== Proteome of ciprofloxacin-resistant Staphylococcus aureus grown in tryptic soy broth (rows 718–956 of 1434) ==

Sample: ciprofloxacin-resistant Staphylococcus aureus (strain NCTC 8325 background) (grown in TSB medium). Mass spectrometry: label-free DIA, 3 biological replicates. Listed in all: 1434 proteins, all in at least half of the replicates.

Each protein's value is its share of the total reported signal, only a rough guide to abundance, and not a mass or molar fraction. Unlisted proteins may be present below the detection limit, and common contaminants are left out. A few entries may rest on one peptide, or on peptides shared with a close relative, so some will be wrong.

718. SAOUHSC_02297, S1 RNA binding domain protein  210 ppm
719. glcB, PTS system glucoside-specific EIICBA component  210 ppm
720. miaB, tRNA-2-methylthio-N(6)-dimethylallyladenosine synthase  210 ppm
721. SAOUHSC_00508, TRAM domain-containing protein  210 ppm
722. SAOUHSC_01025, Uncharacterized protein  210 ppm
723. tarK, Teichoic acid ribitol-phosphate polymerase TarK  210 ppm
724. SAOUHSC_00660, Branched-chain amino acid transport system II carrier protein  210 ppm
725. gpmA, 2,3-bisphosphoglycerate-dependent phosphoglycerate mutase  210 ppm
726. SAOUHSC_02301, SigmaB regulation protein RsbU, putative  210 ppm
727. SAOUHSC_00651, DUF2179 domain-containing protein  210 ppm
728. SAOUHSC_01967, ABC transporter, ATP-binding protein, putative  210 ppm
729. SAOUHSC_02373, L-aspartate--L-methionine ligase  210 ppm
730. glmU, Bifunctional protein GlmU  210 ppm
731. SAOUHSC_01982, RNA pseudouridylate synthase  210 ppm
732. SAOUHSC_01050, DUF4064 domain-containing protein  210 ppm
733. SAOUHSC_01661, tRNA (Adenine-N(1))-methyltransferase  200 ppm
734. SAOUHSC_01028, Phosphocarrier protein HPr  200 ppm
735. SAOUHSC_01618, Farnesyl diphosphate synthase  200 ppm
736. SAOUHSC_00718, Uncharacterized protein  200 ppm
737. SAOUHSC_00890, Kinase  200 ppm
738. SAOUHSC_01408, TelA-like protein SAOUHSC_01408  200 ppm
739. trmB, tRNA (guanine-N(7)-)-methyltransferase  200 ppm
740. potA, Spermidine/putrescine import ATP-binding protein PotA  200 ppm
741. SAOUHSC_01347, Aconitate hydratase  200 ppm
742. SAOUHSC_01323, Cof-type HAD-IIB family hydrolase  200 ppm
743. mnhA1, Na(+)/H(+) antiporter subunit A1  200 ppm
744. SAOUHSC_01187, Serine/threonine-protein kinase PrkC  200 ppm
745. SAOUHSC_01791, Primosomal protein DnaI  200 ppm
746. SAOUHSC_01716, Peptidase family U32 C-terminal domain-containing protein  200 ppm
747. fhs, Formate--tetrahydrofolate ligase  200 ppm
748. SAOUHSC_01496, (d)CMP kinase  200 ppm
749. SAOUHSC_02596, Uncharacterized protein  200 ppm
750. SAOUHSC_00950, Esterase family protein  200 ppm
751. SAOUHSC_02627, Alpha/beta hydrolase fold-3 domain-containing protein  200 ppm
752. SAOUHSC_00909, Cof-type HAD-IIB family hydrolase  190 ppm
753. adh, Alcohol dehydrogenase  190 ppm
754. SAOUHSC_02364, HTH hxlR-type domain-containing protein  190 ppm
755. SAOUHSC_02256, Abortive infection protein  190 ppm
756. SAOUHSC_02962, S-formylglutathione hydrolase  190 ppm
757. lexA, LexA repressor  190 ppm
758. nagB, Glucosamine-6-phosphate deaminase  190 ppm
759. rnc, Ribonuclease 3  190 ppm
760. SAOUHSC_00357, HTH cro/C1-type domain-containing protein  190 ppm
761. ureD, Urease accessory protein UreD  190 ppm
762. SAOUHSC_00526, RNA-binding protein SAOUHSC_00526  190 ppm
763. SAOUHSC_00480, Nucleotide pyrophosphohydrolase  190 ppm
764. SAOUHSC_00864, DUF86 domain-containing protein  190 ppm
765. rsmA, Ribosomal RNA small subunit methyltransferase A  190 ppm
766. SAOUHSC_01816, Uncharacterized peptidase SAOUHSC_01816  190 ppm
767. SAOUHSC_00655, DhaK domain-containing protein  190 ppm
768. SAOUHSC_01742, GTP pyrophosphokinase  190 ppm
769. dtd, D-aminoacyl-tRNA deacylase  190 ppm
770. SAOUHSC_00039, tRNA-dihydrouridine synthase  190 ppm
771. SAOUHSC_00634, ABC transporter, substrate-binding protein, putative  190 ppm
772. SAOUHSC_01836, PTS glucose transporter subunit IIBC  190 ppm
773. SAOUHSC_01184, 16S rRNA (cytosine(967)-C(5))-methyltransferase  190 ppm
774. bioB, Biotin synthase  190 ppm
775. srtA, Sortase A  190 ppm
776. tagX, Putative glycosyltransferase TagX  190 ppm
777. SAOUHSC_01974, YhaN AAA domain-containing protein  190 ppm
778. SAOUHSC_00726, Carboxyltransferase domain-containing protein  180 ppm
779. SAOUHSC_02778, Uncharacterized oxidoreductase SAOUHSC_02778  180 ppm
780. SAOUHSC_02601, Na+/H+ antiporter, putative  180 ppm
781. SAOUHSC_00637, ABC transporter domain-containing protein  180 ppm
782. fur, Ferric uptake regulation protein  180 ppm
783. SAOUHSC_00531, Peptidase M20 dimerisation domain-containing protein  180 ppm
784. SAOUHSC_00647, ABC transporter ATP-binding protein  180 ppm
785. SAOUHSC_00581, FAD-containing oxidoreductase  180 ppm
786. queF, NADPH-dependent 7-cyano-7-deazaguanine reductase  180 ppm
787. queE, 7-carboxy-7-deazaguanine synthase  180 ppm
788. whiA, Probable cell division protein WhiA  180 ppm
789. SAOUHSC_02629, Quinolone resistance protein NorB  180 ppm
790. SAOUHSC_02468, Acetolactate synthase, putative  180 ppm
791. SAOUHSC_01326, Amino acid permease/ SLC12A domain-containing protein  180 ppm
792. SAOUHSC_02556, Acyl-CoA dehydrogenase  180 ppm
793. SAOUHSC_02426, Membrane protein, putative  180 ppm
794. SAOUHSC_00720, 6-carboxy-5,6,7,8-tetrahydropterin synthase  180 ppm
795. SAOUHSC_01274, Glycerol uptake operon antiterminator regulatory protein  180 ppm
796. SAOUHSC_01063, Probable peptidoglycan glycosyltransferase FtsW  180 ppm
797. SAOUHSC_02546, Molybdenum transport ATP-binding protein ModC, putative  180 ppm
798. sasF, Surface protein F  180 ppm
799. SAOUHSC_01427, Probable CtpA-like serine protease  180 ppm
800. SAOUHSC_00514, NYN domain-containing protein  180 ppm
801. SAOUHSC_02619, ABC transporter domain-containing protein  180 ppm
802. SAOUHSC_01358, AI-2E family transporter  180 ppm
803. SAOUHSC_02921, Alpha-acetolactate decarboxylase  170 ppm
804. SAOUHSC_02268, Sucrose-6-phosphate hydrolase  170 ppm
805. SAOUHSC_02731, Cation/H+ exchanger transmembrane domain-containing protein  170 ppm
806. uppP, Undecaprenyl-diphosphatase  170 ppm
807. fmtA, Teichoic acid D-alanine hydrolase  170 ppm
808. rnr, Ribonuclease R  170 ppm
809. msrA2, Peptide methionine sulfoxide reductase MsrA 2  170 ppm
810. SAOUHSC_00359, phosphoglycerate mutase (2,3-diphosphoglycerate-dependent)  170 ppm
811. SAOUHSC_00344, Mechanosensitive ion channel family protein  170 ppm
812. ecfA2, Energy-coupling factor transporter ATP-binding protein EcfA2  170 ppm
813. menA, 1,4-dihydroxy-2-naphthoate octaprenyltransferase  170 ppm
814. SAOUHSC_02557, Urea transporter, putative  170 ppm
815. SAOUHSC_01153, Pyridoxal phosphate homeostasis protein  170 ppm
816. cvfC, Conserved virulence factor C  170 ppm
817. rsfS, Ribosomal silencing factor RsfS  170 ppm
818. ecfA1, Energy-coupling factor transporter ATP-binding protein EcfA1  170 ppm
819. rpmI, Large ribosomal subunit protein bL35  170 ppm
820. SAOUHSC_01614, Dihydrolipoyl dehydrogenase  170 ppm
821. SAOUHSC_00382, NAD(P)-binding domain-containing protein  170 ppm
822. ruvB, Holliday junction branch migration complex subunit RuvB  170 ppm
823. gcvPA, Probable glycine dehydrogenase (decarboxylating) subunit 1  170 ppm
824. truB, tRNA pseudouridine synthase B  170 ppm
825. SAOUHSC_01990, Amino acid ABC transporter, ATP-binding protein, putative  170 ppm
826. topB, DNA topoisomerase 3  170 ppm
827. murI, Glutamate racemase  170 ppm
828. SAOUHSC_00942, GTP diphosphokinase  170 ppm
829. ruvA, Holliday junction branch migration complex subunit RuvA  170 ppm
830. SAOUHSC_01660, GTP cyclohydrolase 1 type 2 homolog  170 ppm
831. mfd, Transcription-repair-coupling factor  170 ppm
832. SAOUHSC_00613, Iron compound ABC transporter, substrate-binding protein, putative  170 ppm
833. SAOUHSC_01284, Aminotransferase class I/II-fold pyridoxal phosphate-dependent enzyme  170 ppm
834. SAOUHSC_01104, succinate dehydrogenase  160 ppm
835. SAOUHSC_01257, SDR family NAD(P)-dependent oxidoreductase  160 ppm
836. SAOUHSC_01061, Uncharacterized protein  160 ppm
837. SAOUHSC_00727, Carboxyltransferase domain-containing protein  160 ppm
838. sspP, Staphopain A  160 ppm
839. recR, Recombination protein RecR  160 ppm
840. SAOUHSC_00862, DUF1027 domain-containing protein  160 ppm
841. SAOUHSC_01888, Riboflavin synthase  160 ppm
842. SAOUHSC_00015, Cyclic-di-AMP phosphodiesterase  160 ppm
843. SAOUHSC_00089, Bacterial sugar transferase domain-containing protein  160 ppm
844. ebh, Extracellular matrix-binding protein ebh  160 ppm
845. SAOUHSC_01456, PepSY domain-containing protein  160 ppm
846. SAOUHSC_00713, Glycosyltransferase 2-like domain-containing protein  160 ppm
847. gcvPB, Probable glycine dehydrogenase (decarboxylating) subunit 2  160 ppm
848. SAOUHSC_01105, succinate dehydrogenase  160 ppm
849. murE, UDP-N-acetylmuramoyl-L-alanyl-D-glutamate--L-lysine ligase  160 ppm
850. SAOUHSC_01253, FtsK domain-containing protein  160 ppm
851. SAOUHSC_01348, Thioesterase domain-containing protein  160 ppm
852. SAOUHSC_01615, DNA repair protein RecN  160 ppm
853. SAOUHSC_02947, assimilatory sulfite reductase (NADPH)  150 ppm
854. SAOUHSC_01454, 5'-3' exonuclease  150 ppm
855. hisC, Histidinol-phosphate aminotransferase  150 ppm
856. SAOUHSC_01413, Uncharacterized protein SAOUHSC_01413  150 ppm
857. rbsK, Ribokinase  150 ppm
858. SAOUHSC_00579, phosphomevalonate kinase  150 ppm
859. SAOUHSC_00554, SIS domain protein  150 ppm
860. SAOUHSC_00577, mevalonate kinase  150 ppm
861. SAOUHSC_02583, Transcriptional regulator, putative  150 ppm
862. SAOUHSC_01324, Uncharacterized protein  150 ppm
863. SAOUHSC_01864, Metallo-beta-lactamase domain-containing protein  150 ppm
864. mutS2, Endonuclease MutS2  150 ppm
865. SAOUHSC_02826, HTH marR-type domain-containing protein  150 ppm
866. SAOUHSC_02097, YihY/virulence factor BrkB family protein  150 ppm
867. SAOUHSC_02406, YbbR-like domain-containing protein  150 ppm
868. SAOUHSC_00137, ABC transporter substrate-binding protein  150 ppm
869. dinG, 3'-5' exonuclease DinG  150 ppm
870. SAOUHSC_00603, NADP-dependent oxidoreductase domain-containing protein  150 ppm
871. tmk, Thymidylate kinase  140 ppm
872. SAOUHSC_01752, UPF0735 ACT domain-containing protein SAOUHSC_01752  140 ppm
873. aldH1, 4,4'-diaponeurosporen-aldehyde dehydrogenase  140 ppm
874. SAOUHSC_02689, Activator of Hsp90 ATPase homologue 1/2-like C-terminal domain-containing protein  140 ppm
875. SAOUHSC_00776, Excinuclease ABC, B subunit  140 ppm
876. rlmH, Ribosomal RNA large subunit methyltransferase H  140 ppm
877. SAOUHSC_00875, Type II NADH:quinone oxidoreductase  140 ppm
878. SAOUHSC_00333, ABC transporter, ATP-binding protein, putative  140 ppm
879. SAOUHSC_00925, ABC transporter domain-containing protein  140 ppm
880. SAOUHSC_00922, DUF3899 domain-containing protein  140 ppm
881. sodM, Superoxide dismutase [Mn/Fe] 2  140 ppm
882. SAOUHSC_00763, YigZ family protein  140 ppm
883. SAOUHSC_01652, Penicillin-binding protein 3  140 ppm
884. SAOUHSC_02900, Uncharacterized hydrolase SAOUHSC_02900  140 ppm
885. esxA, Type VII secretion system extracellular protein A  140 ppm
886. tdcB, L-threonine dehydratase catabolic TdcB  140 ppm
887. pepT, Peptidase T  140 ppm
888. lytH, Probable cell wall amidase LytH  140 ppm
889. esaA, Type VII secretion system accessory factor EsaA  140 ppm
890. menD, 2-succinyl-5-enolpyruvyl-6-hydroxy-3-cyclohexene-1-carboxylate synthase  140 ppm
891. tarF, Teichoic acid glycerol-phosphate transferase  140 ppm
892. hslV, ATP-dependent protease subunit HslV  140 ppm
893. tarD, Glycerol-3-phosphate cytidylyltransferase  140 ppm
894. SAOUHSC_01992, Phosphotransferase system, EIIC domain protein  140 ppm
895. SAOUHSC_01279, Hydrolase, alpha/beta fold family domain protein  140 ppm
896. SAOUHSC_00571, Threonine/Serine exporter ThrE domain-containing protein  140 ppm
897. lyrA, Lysostaphin resistance protein A  130 ppm
898. SAOUHSC_02649, CDP-glycerol glycerophosphotransferase family protein  130 ppm
899. aroB, 3-dehydroquinate synthase  130 ppm
900. scpA, Segregation and condensation protein A  130 ppm
901. xerD, Tyrosine recombinase XerD  130 ppm
902. coaD, Phosphopantetheine adenylyltransferase  130 ppm
903. SAOUHSC_00679, HTH lysR-type domain-containing protein  130 ppm
904. SAOUHSC_00018, Replicative DNA helicase  130 ppm
905. mnhC1, Na(+)/H(+) antiporter subunit C1  130 ppm
906. queC, 7-cyano-7-deazaguanine synthase  130 ppm
907. SAOUHSC_01998, Hydroxyacid dehydrogenase  130 ppm
908. SAOUHSC_00426, Lipoprotein  130 ppm
909. lytR, Transcriptional regulatory protein LytR  130 ppm
910. plsY, Glycerol-3-phosphate acyltransferase  130 ppm
911. SAOUHSC_00284, 5'-nucleotidase, lipoprotein e(P4) family  130 ppm
912. SAOUHSC_01701, YqeG family HAD IIIA-type phosphatase  130 ppm
913. mprF, Phosphatidylglycerol lysyltransferase  130 ppm
914. sbi, Immunoglobulin-binding protein Sbi  130 ppm
915. hlgC, Gamma-hemolysin component C  130 ppm
916. SAOUHSC_02298, RNA polymerase sigma factor  130 ppm
917. ctsR, Transcriptional regulator CtsR  130 ppm
918. prmA, Ribosomal protein L11 methyltransferase  130 ppm
919. SAOUHSC_01307, Aromatic amino acid beta-eliminating lyase/threonine aldolase domain-containing protein  130 ppm
920. SAOUHSC_01476, NTP pyrophosphohydrolase MazG-like domain-containing protein  130 ppm
921. SAOUHSC_01145, Penicillin-binding protein 1  130 ppm
922. SAOUHSC_02352, UDP-N-acetylglucosamine 2-epimerase (non-hydrolyzing)  130 ppm
923. coaBC, Coenzyme A biosynthesis bifunctional protein CoaBC  130 ppm
924. sarX, HTH-type transcriptional regulator SarX  130 ppm
925. SAOUHSC_00873, NIF system FeS cluster assembly NifU C-terminal domain-containing protein  130 ppm
926. SAOUHSC_02274, ABC transporter, ATP-binding protein, putative  120 ppm
927. sle1, N-acetylmuramoyl-L-alanine amidase sle1  120 ppm
928. dltD, Protein DltD  120 ppm
929. uvrA, UvrABC system protein A  120 ppm
930. coaE, Dephospho-CoA kinase  120 ppm
931. SAOUHSC_01644, Metallo-beta-lactamase domain-containing protein  120 ppm
932. SAOUHSC_00895, Glutamate dehydrogenase  120 ppm
933. SAOUHSC_00105, Phosphonate ABC transporter, substrate-binding protein, putative  120 ppm
934. SAOUHSC_01480, Uncharacterized protein  120 ppm
935. rsmG, Ribosomal RNA small subunit methyltransferase G  120 ppm
936. SAOUHSC_02529, Glyoxalase-like domain-containing protein  120 ppm
937. graS, Sensor histidine kinase GraS  120 ppm
938. SAOUHSC_01988, Putative tRNA (cytidine(34)-2'-O)-methyltransferase  120 ppm
939. SAOUHSC_02134, Nitric oxide synthase oxygenase  120 ppm
940. SAOUHSC_02323, Cardiolipin synthase  120 ppm
941. mobA, Probable molybdenum cofactor guanylyltransferase  120 ppm
942. trmD, tRNA (guanine-N(1)-)-methyltransferase  120 ppm
943. mazF, Endoribonuclease MazF  120 ppm
944. SAOUHSC_01802, citrate synthase (unknown stereospecificity)  120 ppm
945. SAOUHSC_00398, Restriction modification system specificity subunit, putative  120 ppm
946. SAOUHSC_02582, Putative formate dehydrogenase SAOUHSC_02582  120 ppm
947. SAOUHSC_00462, Uncharacterized protein  120 ppm
948. atpC, ATP synthase epsilon chain  120 ppm
949. coaW, Type II pantothenate kinase  120 ppm
950. SAOUHSC_00854, CNNM transmembrane domain-containing protein  120 ppm
951. menH, Putative 2-succinyl-6-hydroxy-2,4-cyclohexadiene-1-carboxylate synthase  120 ppm
952. SAOUHSC_00606, HD domain-containing protein  120 ppm
953. SAOUHSC_01759, Cell shape-determining protein MreC  120 ppm
954. SAOUHSC_02636, Transcriptional regulator, MarR family  120 ppm
955. SAOUHSC_01096, Cell division protein ZapA  120 ppm
956. rimP, Ribosome maturation factor RimP  120 ppm